**Protein FAM162A (FAM162A), Homo sapiens [Q96A26] (entries 1 to 236 of 946)**

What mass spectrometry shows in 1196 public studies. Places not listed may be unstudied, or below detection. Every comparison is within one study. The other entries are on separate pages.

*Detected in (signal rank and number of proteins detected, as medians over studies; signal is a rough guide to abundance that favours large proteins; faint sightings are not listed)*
patient-derived tumoroids | no. 140 of 6600 (1 study)
cardiac microtissue | no. 160 of 3300 (1 study)
OV231 cells | no. 250 of 7200 (1 study)
KM12SM cells | no. 240 of 6700 (1 study)
KM12C cells | no. 240 of 6800 (1 study)
prostate tumor orthograft (Homo sapiens with Mus musculus) | no. 170 of 3000 (1 study)
cultured adipocytes | no. 240 of 6000 (1 study)
soleus muscle | no. 220 of 4700 (2 studies, 220 to 230)
interventricular septum | no. 280 of 5400 (1 study)
NUGC-4 cells | no. 190 of 2300 (1 study)
temporal artery | no. 260 of 4200 (1 study)
occipital artery | no. 270 of 4200 (1 study)
VL-17A cells | no. 350 of 6100 (1 study)
induced hepatocytes | no. 350 of 5900 (1 study)
Merkel cell carcinoma xenograft tumor (Homo sapiens with Mus musculus) | no. 500 of 11000 (1 study)
right atrial appendage | no. 320 of 3900 (1 study)
articular chondrocytes | no. 430 of 7200 (1 study)
OMM2.5 cells | no. 320 of 3400 (1 study)
MKN45 cells | no. 270 of 2400 (1 study)
KM12L4a cells | no. 440 of 5600 (1 study)
HEK293T cells (Homo sapiens with Severe acute respiratory syndrome coronavirus 2) | no. 430 of 5200 (1 study)
anterior lens capsule | no. 450 of 5500 (1 study)
left atrium | no. 440 of 5300 (1 study)
iPSC-derived cardiomyocytes | no. 480 of 6000 (7 studies, 210 to 2500)
MEG-01 cells | no. 540 of 7300 (2 studies, 360 to 710)
LP-1 cells | no. 580 of 8100 (1 study)
iPSC-derived midbrain dopaminergic neurons | no. 530 of 6800 (2 studies, 450 to 600)
colon goblet cells | no. 540 of 6800 (1 study)
proximal tubular epithelial cells | no. 530 of 6400 (1 study)
NCI-H1975 cells | no. 610 of 7900 (1 study)
OPM-2 cells | no. 630 of 8100 (1 study)
mammary xenograft tumor (Homo sapiens with Mus musculus) | no. 630 of 8100 (1 study)
right atrium | no. 520 of 5200 (2 studies, 500 to 540)
left ventricle | no. 510 of 5000 (5 studies, 120 to 640)
temporal cortex | no. 500 of 4800 (2 studies, 450 to 550)
iPSC-derived midbrain progenitor cells | no. 620 of 6700 (1 study)
left atrial appendage | no. 360 of 2200 (1 study)
imBMEP-A cells | no. 450 of 3500 (1 study)
limbal epithelial stem cells | no. 490 of 4100 (1 study)
H441 cells | no. 670 of 7600 (3 studies, 620 to 1000)
HepAD38 cells | no. 520 of 4400 (1 study)
valve interstitial cells | no. 700 of 7600 (1 study)
left ventricle myocardium | no. 420 of 2700 (3 studies, 190 to 640)
22Rv1 cells | no. 580 of 5100 (8 studies, middle half 460 to 820)
KYSE-270 cells | no. 750 of 8300 (1 study)
type 1 skeletal muscle fibers | no. 360 of 1900 (1 study)
stem cell-derived islets | no. 570 of 4700 (1 study)
primary hepatocytes | no. 590 of 4900 (3 studies, 560 to 630)
RCC4 cells | no. 690 of 6300 (1 study)
urothelial tumor cells | no. 530 of 3700 (1 study)
heart left ventricle | no. 500 of 3100 (5 studies, 380 to 540)
stratum corneum | no. 530 of 3500 (1 study)
stem cell-derived cardiomyocyte aggregates | no. 570 of 4000 (1 study)
pericytes (Homo sapiens with Severe acute respiratory syndrome coronavirus 2) | no. 730 of 6500 (1 study)
pancreas | no. 610 of 4500 (5 studies, 550 to 3500)
intestinal organoid monolayers (Homo sapiens with microbial community) | no. 730 of 6300 (1 study)
type 2 skeletal muscle fibers | no. 410 of 1900 (1 study)
right ventricle myocardium | no. 490 of 2600 (1 study)
OVCAR-3 cells | no. 830 of 7300 (3 studies, 220 to 1200)
NCI-H23 cells | no. 720 of 5400 (2 studies, 510 to 920)
bile duct | no. 660 of 4600 (1 study)
rectal cancer | no. 620 of 4000 (1 study)
muscle-tendon tissue | no. 550 of 3000 (1 study)
A431 cells | no. 890 of 7900 (3 studies, 650 to 1500)
esophageal epithelium | no. 500 of 2500 (1 study)
A375R cells | no. 760 of 5600 (1 study)
MDA-MB-415 cells | no. 650 of 4000 (1 study)
skin tumor | no. 820 of 6500 (1 study)
buccal epithelial cells | no. 220 of 440 (1 study)
BT40 cells | no. 700 of 4600 (1 study)
leukemic stem/progenitor cells | no. 930 of 7800 (1 study)
PEO1 cells | no. 830 of 6300 (1 study)
bone marrow plasma cells | no. 660 of 3900 (1 study)
pericytes (Homo sapiens with Human immunodeficiency virus 1 with Severe acute respiratory syndrome coronavirus 2) | no. 850 of 6500 (1 study)
HMC3 cells | no. 950 of 8100 (2 studies, 450 to 1400)
astrocytes (Homo sapiens with Human immunodeficiency virus 1 with Severe acute respiratory syndrome coronavirus 2) | no. 800 of 5600 (1 study)
retinal pigment epithelium | no. 910 of 7100 (1 study)
urothelial tumoroids | no. 670 of 3800 (1 study)
intestine | no. 510 of 2200 (1 study)
prostate tumor xenograft | no. 430 of 1500 (1 study)
SW1463 cells | no. 1000 of 8600 (1 study)
cultured cancer cells | no. 1000 of 8300 (1 study)
HMy2.C1R cells | no. 990 of 7700 (1 study)
AGS cells | no. 820 of 5300 (3 studies, 810 to 1000)
microglia | no. 960 of 7200 (1 study)
AMO-1 cells | no. 710 of 3900 (2 studies, 480 to 940)
granulosa cells | no. 720 of 4000 (4 studies, 220 to 1500)
mobilized peripheral blood CD34+ cells | no. 1000 of 8300 (1 study)
endothelial colony forming cells | no. 1000 of 8300 (1 study)
colon | no. 760 of 4400 (7 studies, 310 to 2300)
prefrontal cortex | no. 810 of 5000 (2 studies, 640 to 980)
exocrine pancreas | no. 870 of 5800 (2 studies, 800 to 950)
BLM cells | no. 1000 of 7700 (1 study)
QBI-293 cells | no. 960 of 7000 (1 study)
hepatocyte spheroids | no. 650 of 3200 (3 studies, 620 to 1100)
heart | no. 610 of 2800 (5 studies, 320 to 820)
colorectal cancer organoids | no. 790 of 4600 (4 studies, 760 to 1600)
OV81.2 cells | no. 990 of 7200 (1 study)
enteroids | no. 940 of 6300 (1 study)
differentiated neural progenitor cells | no. 920 of 5900 (1 study)
platelets | no. 710 of 3500 (5 studies, 230 to 1100)
hepatocytes | no. 720 of 3500 (7 studies, 410 to 1300)
iPSC-derived cardiac cells | no. 1000 of 6800 (1 study)
jejunal enteroids | no. 990 of 6700 (1 study)
cardiac organoids | no. 880 of 5200 (2 studies, 530 to 1200)
liver metastasis | no. 1000 of 7000 (1 study)
astrocytes (Homo sapiens with Severe acute respiratory syndrome coronavirus 2) | no. 910 of 5600 (1 study)
prostate cancer cells | no. 820 of 4500 (4 studies, 620 to 1200)
C3A cells | no. 720 of 3400 (1 study)
skeletal muscle fibers | no. 570 of 2200 (7 studies, 200 to 1200)
RH36 cells | no. 800 of 4300 (1 study)
hepatocyte-like cells | no. 700 of 3300 (1 study)
prostate cancer organoids | no. 1000 of 7100 (1 study)
LNCaP cells | no. 870 of 5000 (8 studies, middle half 590 to 1500)
Hs 578T cells | no. 940 of 5800 (1 study)
MUTZ-3 cells | no. 810 of 4200 (1 study)
skin organoid epidermis | no. 1100 of 7100 (1 study)
kidney cortex | no. 880 of 4600 (2 studies, 690 to 1100)
LS180 cells | no. 1300 of 11000 (1 study)
myotubes | no. 650 of 2500 (3 studies, 630 to 1400)
SK-MEL-28 cells | no. 1100 of 7000 (2 studies, 850 to 1300)
adrenal gland | no. 1000 of 6300 (3 studies, 590 to 1400)
colon mucosa | no. 800 of 3700 (4 studies, 660 to 1400)
substantia nigra | no. 920 of 4800 (3 studies, 420 to 1500)
RD cells | no. 1200 of 7700 (2 studies, 740 to 1600)
Expi293F cells | no. 790 of 3400 (1 study)
sensorimotor cortex | no. 780 of 3200 (1 study)
hepatic stellate cells | no. 1100 of 6400 (1 study)
lung adenocarcinoma cells | no. 1200 of 7100 (2 studies, 1000 to 1300)
kidney organoids | no. 850 of 3800 (2 studies, 830 to 880)
H1975 cells | no. 760 of 3000 (1 study)
liver | no. 950 of 4800 (18 studies, middle half 810 to 1200)
colorectal tumor | no. 980 of 5100 (4 studies, 540 to 2000)
bone marrow | no. 860 of 3800 (2 studies, 840 to 880)
COR-L24 cells | no. 1300 of 8500 (1 study)
vertebra bone marrow | no. 1000 of 5400 (1 study)
UMRC-2 cells | no. 680 of 2400 (1 study)
sperm | no. 940 of 4500 (6 studies, 660 to 1700)
MCF10A cells | no. 1000 of 5600 (9 studies, middle half 840 to 1500)
pancreatic ductal adenocarcinoma xenograft (Homo sapiens with Mus musculus) | no. 740 of 2800 (1 study)
Calu-3 cells | no. 1200 of 7400 (2 studies, 1000 to 1400)
blood outgrowth endothelial cells | no. 1300 of 8300 (1 study)
Huh7 cells | no. 1200 of 7200 (11 studies, middle half 940 to 1800)
pancreatic stroma | no. 1000 of 5300 (1 study)
Huh7 xenograft tumor (Homo sapiens with Mus musculus) | no. 950 of 4400 (1 study)
HepG2 cells | no. 1100 of 6200 (19 studies, middle half 870 to 1700)
cerebral cortex | no. 1100 of 5500 (5 studies, 680 to 2900)
PC-3 cells | no. 1200 of 6400 (9 studies, middle half 780 to 1200)
PeTa cells | no. 880 of 3700 (1 study)
transplanted colon organoids | no. 990 of 4700 (1 study)
BT-20 cells | no. 1100 of 6000 (2 studies, 730 to 1500)
NCI-H292 cells | no. 660 of 2000 (1 study)
brain endothelial cells | no. 1400 of 8500 (1 study)
middle temporal gyrus | no. 840 of 3200 (1 study)
RPMI-8226 cells | no. 1000 of 4900 (3 studies, 880 to 3100)
AC16 cells | no. 1200 of 6500 (2 studies, 1100 to 1200)
LS174T cells | no. 1000 of 4700 (2 studies, 440 to 1600)
hippocampal graft (Homo sapiens with Mus musculus) | no. 1300 of 7600 (1 study)
hESC-derived organoids | no. 1300 of 7200 (1 study)
HepaRG cells | no. 700 of 2200 (3 studies, 540 to 1100)
jejunal enterocytes | no. 1200 of 6200 (1 study)
kidney endothelial cells | no. 1400 of 8500 (1 study)
trophectoderm-like cells | no. 1400 of 8600 (1 study)
liver endothelial cells | no. 1400 of 8400 (1 study)
patient-derived glioblastoma cells | no. 960 of 4100 (1 study)
colon cancer cells | no. 1200 of 6100 (1 study)
Ewing sarcoma cells | no. 1300 of 7300 (1 study)
SU.86.86 cells | no. 1300 of 7900 (1 study)
bronchial epithelial cells | no. 1000 of 4600 (2 studies, 750 to 1300)
cardiac endothelial cells | no. 1400 of 8400 (1 study)
293T cells (Homo sapiens with Severe acute respiratory syndrome coronavirus 2) | no. 1300 of 7600 (1 study)
lung endothelial cells | no. 1400 of 8500 (1 study)
brain | no. 1100 of 4900 (4 studies, 370 to 1600)
pelvis bone marrow | no. 1200 of 5500 (1 study)
Panc-1 cells | no. 1300 of 6600 (5 studies, 1100 to 3000)
LGG275 astrocytoma cells | no. 1100 of 5300 (1 study)
SK-MEL-147 cells | no. 1400 of 8000 (1 study)
colon organoids | no. 1200 of 5400 (2 studies, 880 to 1400)
skeletal muscle | no. 730 of 2100 (17 studies, middle half 420 to 850)
EBC-1 cells | no. 1100 of 5000 (2 studies, 490 to 1700)
brainstem | no. 1000 of 4000 (1 study)
amniotic fluid cells | no. 830 of 2700 (1 study)
1321N1 cells | no. 1700 of 11000 (1 study)
ascending colon | no. 760 of 2300 (1 study)
Huh1 cells | no. 1200 of 5900 (2 studies, 800 to 1700)
Caco-2 cells | no. 1100 of 4900 (4 studies, 740 to 1600)
SaOS-2 cells | no. 1400 of 7000 (1 study)
TT cells | no. 1500 of 8100 (1 study)
head and neck squamous cell carcinoma tumor | no. 1600 of 9200 (1 study)
iPSC-derived microglia | no. 1100 of 4800 (4 studies, 1000 to 3200)
urinary bladder | no. 1100 of 4600 (1 study)
pericytes | no. 1300 of 6500 (1 study)
KG-1a cells | no. 1300 of 6000 (1 study)
CD8+ T cells | no. 860 of 2800 (2 studies, 320 to 1400)
T-REx-293 cells | no. 1400 of 7100 (2 studies, 1000 to 1700)
HEL92.1.7 cells | no. 1300 of 5800 (1 study)
iPSC-derived macrophages | no. 1200 of 5300 (3 studies, 910 to 2100)
293T cells | no. 1200 of 5400 (2 studies, 1100 to 1300)
hepatic progenitor cells | no. 960 of 3400 (1 study)
451Lu cells | no. 1000 of 4000 (1 study)
CuFi-5 cells | no. 1000 of 3700 (1 study)
myocardium | no. 890 of 2800 (1 study)
Jurkat cells | no. 1300 of 6200 (17 studies, middle half 880 to 1700)
brain organoids (Homo sapiens with Oropouche virus) | no. 1200 of 5200 (1 study)
outer annulus fibrosus | no. 660 of 1500 (1 study)
jejunal mucosa | no. 1400 of 6400 (1 study)
premotor cortex | no. 1000 of 3700 (1 study)
MKL-1 cells (Homo sapiens with Merkel cell polyomavirus) | no. 1100 of 3900 (1 study)
SW620 cells | no. 1400 of 6500 (5 studies, 710 to 2400)
PSN1 cells | no. 1600 of 8900 (1 study)
Calu-3 cells (Homo sapiens with Severe acute respiratory syndrome coronavirus 2) | no. 1500 of 7400 (4 studies, 1400 to 3400)
bronchial epithelial cells (Homo sapiens with Severe acute respiratory syndrome-related coronavirus) | no. 1300 of 5400 (1 study)
gastric cancer cell lines | no. 1500 of 7500 (1 study)
A375 cells | no. 1400 of 6000 (12 studies, middle half 1100 to 2600)
liver microtissues | no. 640 of 1300 (1 study)
WaGa cells (Homo sapiens with Merkel cell polyomavirus) | no. 1100 of 4200 (1 study)
MV4-11 cells | no. 1400 of 6300 (6 studies, 980 to 2000)
blastocyst | no. 1300 of 5800 (1 study)
LUHMES cells | no. 1200 of 4700 (2 studies, 820 to 1600)
HK-2 cells (Homo sapiens with Severe acute respiratory syndrome coronavirus 2) | no. 1200 of 4300 (1 study)
esophagus | no. 940 of 2800 (6 studies, 710 to 1100)
cerebral organoids | no. 1400 of 6100 (7 studies, 570 to 3800)
Kasumi-1 cells | no. 1400 of 5900 (1 study)
JJN-3 cells | no. 1700 of 8400 (1 study)
HT-29 cells | no. 1600 of 7500 (5 studies, 710 to 1900)
T cells | no. 1200 of 4200 (6 studies, 400 to 2100)
CD8+ CAR-T cells | no. 1400 of 6400 (1 study)
astrocytes | no. 1400 of 5600 (1 study)
SNU-423 cells | no. 1500 of 6600 (1 study)
RKO cells | no. 1400 of 5900 (7 studies, 1200 to 4500)
pancreatic β-like cell spheroids | no. 890 of 2400 (1 study)
H4 neuroglioma cells | no. 1100 of 3500 (1 study)
SNU-C5 cells (Homo sapiens with Escherichia coli) | no. 1800 of 9100 (1 study)
KM12 cells | no. 1400 of 5500 (2 studies, 870 to 1800)
SK-HEP-1 cells | no. 1100 of 3600 (1 study)
SK-N-BE(2) cells | no. 1500 of 6600 (2 studies, 1200 to 1800)